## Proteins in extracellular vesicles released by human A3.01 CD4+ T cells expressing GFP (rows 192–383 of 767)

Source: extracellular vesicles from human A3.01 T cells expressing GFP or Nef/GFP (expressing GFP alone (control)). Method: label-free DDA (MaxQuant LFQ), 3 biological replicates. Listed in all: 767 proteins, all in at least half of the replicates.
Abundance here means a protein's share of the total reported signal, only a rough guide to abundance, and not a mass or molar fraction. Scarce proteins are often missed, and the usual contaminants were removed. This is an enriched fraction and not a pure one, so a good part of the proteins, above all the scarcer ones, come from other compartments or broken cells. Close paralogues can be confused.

  RETN – Resistin [Q762I5] | 460 ppm, usual location: secreted
  EIF5A – Eukaryotic translation initiation factor 5A-1 [Q6EWQ7] | 460 ppm, usual location: cytoplasm and nucleus
  PABPC1 – Polyadenylate-binding protein 1 [P61286] | 460 ppm, usual location: cytoplasm and stress granule
  NAP1L1 – Nucleosome assembly protein 1-like 1 [A6H767] | 450 ppm, usual location: nucleus and melanosome
  ACTR3 – Actin-related protein 3 [P61157] | 430 ppm, usual location: cytoplasm and cytoskeleton
  CD59 – CD59 glycoprotein [P13987] | 430 ppm, usual location: cell membrane and secreted
  RPL6 – Large ribosomal subunit protein eL6 [Q02878] | 430 ppm, usual location: cytoplasm and cytosol
  DYNC1H1 – Cytoplasmic dynein 1 heavy chain 1 [Q14204] | 430 ppm, usual location: cytoplasm and cytoskeleton
  PAICS – Bifunctional phosphoribosylaminoimidazole carboxylase/phosphoribosylaminoimidazole succinocarboxamide synthetase [P22234] | 430 ppm
  RAB11B – Ras-related protein Rab-11B [Q3MHP2] | 420 ppm, usual location: recycling endosome membrane and cytoplasmic vesicle
  NEDD4 – E3 ubiquitin-protein ligase NEDD4 [P46934] | 410 ppm, usual location: cytoplasm and nucleus
  TUBA4A – Tubulin alpha-4A chain [P81948] | 410 ppm, usual location: cytoplasm and cytoskeleton
  GNAS – Guanine nucleotide-binding protein G(s) subunit alpha isoforms short [P04896] | 410 ppm, usual location: cell membrane
  YWHAB – 14-3-3 protein beta/alpha [P68250] | 410 ppm, usual location: cytoplasm and melanosome
  CD7 – T-cell antigen CD7 [P09564] | 400 ppm, usual location: membrane
  CCT2 – T-complex protein 1 subunit beta [P78371] | 400 ppm, usual location: cytoplasm
  H2AZ2/H2AZ1 – Histone H2A.V [Q32LA7] | 400 ppm, usual location: nucleus and chromosome
  FASN – Fatty acid synthase [P49327] | 390 ppm, usual location: cytoplasm and melanosome
  DEF6 – Differentially expressed in FDCP 6 homolog [Q9H4E7] | 390 ppm, usual location: cytoplasm and cell membrane
  ATP1B3 – Sodium/potassium-transporting ATPase subunit beta-3 [P54709] | 390 ppm, usual location: apical cell membrane and basolateral cell membrane
  RPS6 – Small ribosomal subunit protein eS6 [Q5E995] | 390 ppm, usual location: cytoplasm and nucleus
  ATP2B4 – Plasma membrane calcium-transporting ATPase 4 [P23634] | 380 ppm, usual location: cell membrane and cell projection
  KIF23 – Kinesin-like protein KIF23 [Q02241] | 380 ppm, usual location: nucleus and cytoplasm
  UBA1 – Ubiquitin-like modifier-activating enzyme 1 [P22314] | 380 ppm, usual location: cytoplasm and mitochondrion
  SLC7A1 – High affinity cationic amino acid transporter 1 [P30825] | 380 ppm, usual location: cell membrane
  SLC7A5 – Large neutral amino acids transporter small subunit 1 [Q01650] | 380 ppm, usual location: apical cell membrane and cell membrane
  RHOH – Rho-related GTP-binding protein RhoH [Q2HJG3] | 380 ppm, usual location: cytoplasm and cell membrane
  ITGB7 – Integrin beta-7 [P26010] | 370 ppm, usual location: cell membrane
  H2BC21/H2BC3/H2BC17/… – Histone H2B type 2-E [Q16778] | 370 ppm, usual location: nucleus and chromosome
  SLC43A3 – Equilibrative nucleobase transporter 1 [Q8NBI5] | 360 ppm, usual location: basolateral cell membrane
  PLSCR3 – Phospholipid scramblase 3 [Q9NRY6] | 360 ppm, usual location: mitochondrion and nucleus
  PPP1CA – Serine/threonine-protein phosphatase PP1-alpha catalytic subunit [Q3T0E7] | 360 ppm, usual location: cytoplasm and nucleus
  RPL13 – Large ribosomal subunit protein eL13 [P26373] | 360 ppm, usual location: cytoplasm
  CNP – 2',3'-cyclic-nucleotide 3'-phosphodiesterase [P09543] | 350 ppm, usual location: membrane and melanosome
  TIMP1 – Metalloproteinase inhibitor 1 [P01033] | 350 ppm, usual location: secreted
  TNIK – TRAF2 and NCK-interacting protein kinase [Q9UKE5] | 340 ppm, usual location: nucleus and cytoplasm
  TOP1 – DNA topoisomerase 1 [P11387] | 340 ppm, usual location: nucleus and nucleolus
  ITGAL – Integrin alpha-L [P20701] | 330 ppm, usual location: cell membrane
  RUVBL1 – RuvB-like 1 [Q9Y265] | 330 ppm, usual location: nucleus and nucleoplasm
  SNAP23 – Synaptosomal-associated protein 23 [O00161] | 330 ppm, usual location: cell membrane and synapse
  SLC39A14 – Metal cation symporter ZIP14 [Q15043] | 330 ppm, usual location: cell membrane and apical cell membrane
  ZC3HAV1 – Zinc finger CCCH-type antiviral protein 1 [Q7Z2W4] | 330 ppm, usual location: cytoplasm and nucleus
  PCBP2 – Poly(rC)-binding protein 2 [Q15366] | 330 ppm, usual location: nucleus and cytoplasm
  RAB8A – Ras-related protein Rab-8A [A4FV54] | 320 ppm, usual location: cell membrane and Golgi
  RPL13A – Large ribosomal subunit protein uL13 [P40429] | 320 ppm, usual location: cytoplasm
  RPS3A – Small ribosomal subunit protein eS1 [Q56JV9] | 320 ppm, usual location: cytoplasm and nucleus
  RAP1A – Ras-related protein Rap-1A [P62833] | 310 ppm, usual location: cell membrane and cytoplasm
  HNRNPA2B1 – Heterogeneous nuclear ribonucleoproteins A2/B1 [Q2HJ60] | 310 ppm, usual location: nucleus and nucleoplasm
  C1QTNF3 – Complement C1q tumor necrosis factor-related protein 3 [Q9BXJ4] | 310 ppm, usual location: secreted
  ILK – Scaffold protein ILK [Q3SWY2] | 310 ppm, usual location: cell junction and focal adhesion
  BROX – BRO1 domain-containing protein BROX [Q5VW32] | 300 ppm, usual location: nucleus
  DDX3X/DDX3Y – ATP-dependent RNA helicase DDX3X [O00571] | 300 ppm, usual location: cell membrane and nucleus
  ALDOC – Fructose-bisphosphate aldolase C [P09972] | 300 ppm
  PTPRCAP – Protein tyrosine phosphatase receptor type C-associated protein [Q14761] | 300 ppm, usual location: membrane
  ITGA5 – Integrin alpha-5 [P08648] | 290 ppm, usual location: cell membrane and cell junction
  THBS1 – Thrombospondin-1 [P07996] | 290 ppm, usual location: secreted and cell surface
  IARS1 – Isoleucine--tRNA ligase, cytoplasmic [P41252] | 290 ppm, usual location: cytoplasm and cytosol
  NEDD4L – E3 ubiquitin-protein ligase NEDD4-like [Q96PU5] | 290 ppm, usual location: cytoplasm and Golgi
  DARS1 – Aspartate--tRNA ligase, cytoplasmic [P14868] | 290 ppm, usual location: cytoplasm and cytosol
  CCT8 – T-complex protein 1 subunit theta [P50990] | 290 ppm, usual location: cytoplasm and cytoskeleton
  SLC38A5 – Sodium-coupled neutral amino acid transporter 5 [Q8WUX1] | 290 ppm, usual location: cell membrane
  SLC2A1 – Solute carrier family 2, facilitated glucose transporter member 1 [P27674] | 280 ppm, usual location: cell membrane and photoreceptor inner segment
  TSPAN14 – Tetraspanin-14 [Q8NG11] | 280 ppm, usual location: cell membrane
  PEBP1 – Phosphatidylethanolamine-binding protein 1 [P30086] | 280 ppm, usual location: cytoplasm
  SRSF6 – Serine/arginine-rich splicing factor 6 [Q13247] | 280 ppm, usual location: nucleus
  SLC16A1 – Monocarboxylate transporter 1 [P53985] | 270 ppm, usual location: cell membrane and basolateral cell membrane
  CEP55 – Centrosomal protein of 55 kDa [Q53EZ4] | 270 ppm, usual location: cytoplasm and cytoskeleton
  KPNB1 – Importin subunit beta-1 [Q14974] | 270 ppm, usual location: cytoplasm and nucleus
  RPL21 – Large ribosomal subunit protein eL21 [P46778] | 260 ppm, usual location: cytoplasm and cytosol
  ARHGDIA – Rho GDP-dissociation inhibitor 1 [P52565] | 260 ppm, usual location: cytoplasm
  PLEK – Pleckstrin [P08567] | 260 ppm
  HNRNPH1/HNRNPH2 – Heterogeneous nuclear ribonucleoprotein H [P31943] | 260 ppm, usual location: nucleus and nucleoplasm
  CD28 – T-cell-specific surface glycoprotein CD28 [P10747] | 260 ppm, usual location: cell membrane and cell surface
  ARF6 – ADP-ribosylation factor 6 [P62330] | 260 ppm, usual location: cytoplasm and cytosol
  MTHFD1 – C-1-tetrahydrofolate synthase, cytoplasmic [P11586] | 260 ppm, usual location: cytoplasm
  CCT4 – T-complex protein 1 subunit delta [P50991] | 260 ppm, usual location: cytoplasm and melanosome
  HNRNPK – Heterogeneous nuclear ribonucleoprotein K [P61978] | 260 ppm, usual location: cytoplasm and nucleus
  VPS25 – Vacuolar protein-sorting-associated protein 25 [Q9BRG1] | 250 ppm, usual location: cytoplasm and endosome membrane
  RACGAP1 – Rac GTPase-activating protein 1 [Q9H0H5] | 250 ppm, usual location: nucleus and cytoplasm
  TUBB8 – Tubulin beta-8 chain [Q3ZCM7] | 250 ppm, usual location: cytoplasm and cytoskeleton
  RAB8B – Ras-related protein Rab-8B [Q92930] | 250 ppm, usual location: cell membrane and cytoplasmic vesicle
  NPM1 – Nucleophosmin [P06748] | 240 ppm, usual location: nucleus and nucleolus
  VTA1 – Vacuolar protein sorting-associated protein VTA1 homolog [Q9NP79] | 240 ppm, usual location: cytoplasm and endosome membrane
  GSTP1 – Glutathione S-transferase P [P09211] | 240 ppm, usual location: cytoplasm and mitochondrion
  RAB2A – Ras-related protein Rab-2A [P61019] | 240 ppm, usual location: endoplasmic reticulum and melanosome
  GART – Trifunctional purine biosynthetic protein adenosine-3 [P22102] | 240 ppm
  RPLP1 – Large ribosomal subunit protein P1 [Q56K14] | 240 ppm
  CHMP5 – Charged multivesicular body protein 5 [Q9NZZ3] | 240 ppm, usual location: cytoplasm and cytosol
  ATIC – Bifunctional purine biosynthesis protein ATIC [P31939] | 230 ppm, usual location: cytoplasm and cytosol
  S100A11 – Protein S100-A11 [P31949] | 230 ppm, usual location: cytoplasm and nucleus
  H2AJ – Histone H2A.J [Q3ZBX9] | 230 ppm, usual location: nucleus and chromosome
  ICAM2 – Intercellular adhesion molecule 2 [P13598] | 230 ppm, usual location: membrane and cell projection
  EEF1G – Elongation factor 1-gamma [P26641] | 230 ppm
  DOCK2 – Dedicator of cytokinesis protein 2 [Q92608] | 220 ppm, usual location: endomembrane system and cytoplasm
  RFTN1 – Raftlin [Q14699] | 220 ppm, usual location: cell membrane and cytoplasm
  TRAT1 – T-cell receptor-associated transmembrane adapter 1 [Q6PIZ9] | 220 ppm, usual location: cell membrane
  HNRNPM – Heterogeneous nuclear ribonucleoprotein M [P52272] | 220 ppm, usual location: nucleus and nucleolus
  OSTF1 – Osteoclast-stimulating factor 1 [Q92882] | 220 ppm, usual location: cytoplasm
  CYRIB – CYFIP-related Rac1 interactor B [Q2KJI3] | 210 ppm, usual location: membrane and mitochondrion
  PLEKHB2 – Pleckstrin homology domain-containing family B member 2 [Q96CS7] | 210 ppm, usual location: recycling endosome membrane
  ABI1 – Abl interactor 1 [Q8IZP0] | 210 ppm, usual location: cytoplasm and nucleus
  EPRS1 – Bifunctional glutamate/proline--tRNA ligase [P07814] | 210 ppm, usual location: cytoplasm and cytosol
  AMY2B – Alpha-amylase 2B [P19961] | 210 ppm, usual location: secreted
  F11R – Junctional adhesion molecule A [Q9Y624] | 200 ppm, usual location: cell junction and tight junction
  RAB5C – Ras-related protein Rab-5C [P51148] | 200 ppm, usual location: cell membrane and early endosome membrane
  VPS4B – Vacuolar protein sorting-associated protein 4B [Q0VD48] | 200 ppm, usual location: late endosome membrane
  LGALS1 – Galectin-1 [P09382] | 200 ppm, usual location: secreted and extracellular space
  CXCR4 – C-X-C chemokine receptor type 4 [P25930] | 200 ppm, usual location: cell membrane and cell junction
  HNRNPD – Heterogeneous nuclear ribonucleoprotein D0 [Q14103] | 200 ppm, usual location: nucleus and cytoplasm
  RAB27B – Ras-related protein Rab-27B [Q8HZJ5] | 200 ppm, usual location: membrane and late endosome
  WASF2 – Actin-binding protein WASF2 [Q9Y6W5] | 190 ppm, usual location: cytoplasm and cytoskeleton
  VPS36 – Vacuolar protein-sorting-associated protein 36 [Q86VN1] | 190 ppm, usual location: cytoplasm and endosome
  ST13/ST13P4/ST13P5 – Hsc70-interacting protein [P50502] | 190 ppm, usual location: cytoplasm
  RAP2C – Ras-related protein Rap-2c [Q08DI5] | 190 ppm, usual location: cytoplasm and recycling endosome membrane
  RSU1 – Ras suppressor protein 1 [Q5E9C0] | 190 ppm
  RPS26 – Small ribosomal subunit protein eS26 [Q56JV1] | 190 ppm, usual location: cytoplasm and cytosol
  PIP4K2A – Phosphatidylinositol 5-phosphate 4-kinase type-2 alpha [P48426] | 190 ppm, usual location: cell membrane and nucleus
  PRKDC – DNA-dependent protein kinase catalytic subunit [P78527] | 190 ppm, usual location: nucleus and nucleolus
  ALCAM – CD166 antigen [Q13740] | 180 ppm, usual location: cell membrane and cell projection
  PRPF8 – Pre-mRNA-processing-splicing factor 8 [Q6P2Q9] | 180 ppm, usual location: nucleus
  SNRPD1 – Small nuclear ribonucleoprotein Sm D1 [Q3ZC10] | 180 ppm, usual location: cytoplasm and cytosol
  STK24 – Serine/threonine-protein kinase 24 [Q9Y6E0] | 180 ppm, usual location: cytoplasm and nucleus
  COL1A1 – Collagen alpha-1(I) chain [P02453] | 180 ppm, usual location: secreted and extracellular space
  RAB14 – Ras-related protein Rab-14 [P61106] | 180 ppm, usual location: recycling endosome and early endosome membrane
  RDX – Radixin [P35241] | 180 ppm, usual location: cell membrane and cytoplasm
  SLC39A10 – Zinc transporter ZIP10 [Q9ULF5] | 180 ppm, usual location: cell membrane and apical cell membrane
  APRT – Adenine phosphoribosyltransferase [P07741] | 180 ppm, usual location: cytoplasm
  MARCKSL1 – MARCKS-related protein [Q0VBZ9] | 180 ppm, usual location: cytoplasm and cytoskeleton
  RUVBL2 – RuvB-like 2 [Q9Y230] | 170 ppm, usual location: nucleus and nucleoplasm
  CDK6 – Cyclin-dependent kinase 6 [Q00534] | 170 ppm, usual location: cytoplasm and nucleus
  CAPZB – F-actin-capping protein subunit beta [P79136] | 170 ppm, usual location: cytoplasm and cytoskeleton
  RPL19 – Large ribosomal subunit protein eL19 [Q3T0W9] | 170 ppm, usual location: cytoplasm
  PPA1 – Inorganic pyrophosphatase [Q15181] | 170 ppm, usual location: cytoplasm
  CPNE1 – Copine-1 [Q99829] | 170 ppm, usual location: nucleus and cytoplasm
  PRDX6 – Peroxiredoxin-6 [P30041] | 170 ppm, usual location: cytoplasm and lysosome
  RPL11 – Large ribosomal subunit protein uL5 [P62913] | 170 ppm, usual location: nucleus and nucleolus
  RPL24 – Large ribosomal subunit protein eL24 [Q862I1] | 170 ppm, usual location: cytoplasm
  MARS1 – Methionine--tRNA ligase, cytoplasmic [P56192] | 160 ppm, usual location: cytoplasm and cytosol
  PSMA7 – Proteasome subunit alpha type-7 [Q3ZBG0] | 160 ppm, usual location: cytoplasm and nucleus
  DNAJA2 – DnaJ homolog subfamily A member 2 [Q2HJ94] | 160 ppm, usual location: membrane
  PACSIN2 – Protein kinase C and casein kinase substrate in neurons protein 2 [Q9UNF0] | 160 ppm, usual location: cytoplasm and cytoskeleton
  ITGA3 – Integrin alpha-3 [P26006] | 160 ppm, usual location: cell membrane and cell projection
  NAPA – Alpha-soluble NSF attachment protein [P81125] | 160 ppm, usual location: cell membrane
  CHMP6 – Charged multivesicular body protein 6 [Q96FZ7] | 160 ppm, usual location: endomembrane system and endosome membrane
  AARS1 – Alanine--tRNA ligase, cytoplasmic [P49588] | 160 ppm, usual location: cytoplasm and nucleus
  GCN1 – Stalled ribosome sensor GCN1 [Q92616] | 150 ppm, usual location: cytoplasm
  ARPC3 – Actin-related protein 2/3 complex subunit 3 [Q3T035] | 150 ppm, usual location: cytoplasm and cytoskeleton
  RPS24 – Small ribosomal subunit protein eS24 [Q56JU9] | 150 ppm, usual location: cytoplasm and nucleus
  CAPG – Macrophage-capping protein [P40121] | 150 ppm, usual location: nucleus and cytoplasm
  CD2AP – CD2-associated protein [Q9Y5K6] | 150 ppm, usual location: cytoplasm and cytoskeleton
  NCKAP1L – Nck-associated protein 1-like [P55160] | 150 ppm, usual location: cell membrane and cytoplasm
  RACK1 – Small ribosomal subunit protein RACK1 [P63243] | 150 ppm, usual location: cell membrane and cytoplasm
  PSMC3 – 26S proteasome regulatory subunit 6A [P17980] | 150 ppm, usual location: cytoplasm and nucleus
  EMB – Embigin [Q6PCB8] | 150 ppm, usual location: cell membrane and synapse
  MYH10 – Myosin-10 [P35580] | 150 ppm, usual location: cell projection and lamellipodium
  CCT5 – T-complex protein 1 subunit epsilon [P48643] | 140 ppm, usual location: cytoplasm and cytoskeleton
  ACTN4 – Alpha-actinin-4 [A5D7D1] | 140 ppm, usual location: nucleus and cytoplasm
  TARS1 – Threonine--tRNA ligase 1, cytoplasmic [P26639] | 140 ppm, usual location: cytoplasm
  RPSA – Small ribosomal subunit protein uS2 [P26452] | 140 ppm, usual location: cell membrane and cytoplasm
  RASAL3 – RAS protein activator like-3 [Q86YV0] | 140 ppm, usual location: cytoplasm and cell cortex
  RPL8 – Large ribosomal subunit protein uL2 [Q3T0S6] | 140 ppm, usual location: cytoplasm
  CD99 – CD99 antigen [P14209] | 140 ppm, usual location: membrane
  EPB41 – Protein 4.1 [Q9N179] | 130 ppm, usual location: nucleus and cytoplasm
  GNG5 – Guanine nucleotide-binding protein G(I)/G(S)/G(O) subunit gamma-5 [P63217] | 130 ppm, usual location: cell membrane
  PGD – 6-phosphogluconate dehydrogenase, decarboxylating [P52209] | 130 ppm, usual location: cytoplasm
  NPW – Neuropeptide W [Q8N729] | 130 ppm, usual location: secreted
  SRI – Sorcin [P30626] | 130 ppm, usual location: cytoplasm and sarcoplasmic reticulum membrane
  POSTN – Periostin [Q15063] | 130 ppm, usual location: Golgi and secreted
  FKBP1A/FKBP1C – Peptidyl-prolyl cis-trans isomerase FKBP1A [P62942] | 130 ppm, usual location: cytoplasm and cytosol
  PSMD11 – 26S proteasome non-ATPase regulatory subunit 11 [Q2KI42] | 130 ppm, usual location: nucleus and cytoplasm
  STXBP3 – Syntaxin-binding protein 3 [O00186] | 130 ppm, usual location: cytoplasm and cytosol
  STX4 – Syntaxin-4 [Q3SWZ3] | 130 ppm, usual location: cell membrane and cell projection
  RPL27A – Large ribosomal subunit protein uL15 [Q56K03] | 130 ppm, usual location: cytoplasm
  PSAT1 – Phosphoserine aminotransferase [Q9Y617] | 130 ppm
  PPP1R16B – Protein phosphatase 1 regulatory inhibitor subunit 16B [Q96T49] | 130 ppm, usual location: cell membrane and nucleus
  ARPC4 – Actin-related protein 2/3 complex subunit 4 [Q148J6] | 130 ppm, usual location: cytoplasm and cytoskeleton
  RPS3 – Small ribosomal subunit protein uS3 [Q3T169] | 130 ppm, usual location: cytoplasm and nucleus
  VIM – Vimentin [P08670] | 120 ppm, usual location: cytoplasm and cytoskeleton
  ZDHHC5 – Palmitoyltransferase ZDHHC5 [Q9C0B5] | 120 ppm, usual location: cell membrane and synapse
  GOLGA7 – Golgin subfamily A member 7 [Q5EA55] | 120 ppm, usual location: Golgi
  SSRP1 – FACT complex subunit SSRP1 [Q08945] | 120 ppm, usual location: nucleus and nucleolus
  FLOT1 – Flotillin-1 [O75955] | 120 ppm, usual location: cell membrane and endosome
  RPS4 – Small ribosomal subunit protein eS4 [P79103] | 120 ppm
  AHCYL2 – Adenosylhomocysteinase 3 [A6QLP2] | 120 ppm, usual location: cytoplasm and microsome
  CCT3 – T-complex protein 1 subunit gamma [Q3T0K2] | 120 ppm, usual location: cytoplasm
  GNB4 – Guanine nucleotide-binding protein subunit beta-4 [Q9HAV0] | 120 ppm
  DPYSL2 – Dihydropyrimidinase-related protein 2 [Q16555] | 120 ppm, usual location: cytoplasm and cytosol
  SRSF2 – Serine/arginine-rich splicing factor 2 [Q3MHR5] | 120 ppm, usual location: nucleus and nucleoplasm
  STK10 – Serine/threonine-protein kinase 10 [O94804] | 120 ppm, usual location: cell membrane
  TAOK1 – Serine/threonine-protein kinase TAO1 [Q7L7X3] | 120 ppm, usual location: cytoplasm
  CORO1C – Coronin-1C [Q9ULV4] | 120 ppm, usual location: cell membrane and cell projection
  PDCD10 – Programmed cell death protein 10 [Q9BUL8] | 120 ppm, usual location: cytoplasm and Golgi